Staphylococcus aureus SAUSA300_0214, AP_endonuc_2 domain-containing protein

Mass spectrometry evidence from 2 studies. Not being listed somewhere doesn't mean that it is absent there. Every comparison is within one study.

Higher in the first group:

- 6 h vs 3 h of growth [cells of Staphylococcus aureus USA300 LAC grown in TSB]: 3.8-fold (n=4)
- 16 h vs 3 h of growth [cells of Staphylococcus aureus USA300 LAC grown in TSB]: 5.6-fold (n=4)

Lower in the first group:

- 6 µM L15 (5 h) vs DMSO [Staphylococcus aureus USA300 Lac (JE2) cells]: 2.1-fold (n=4)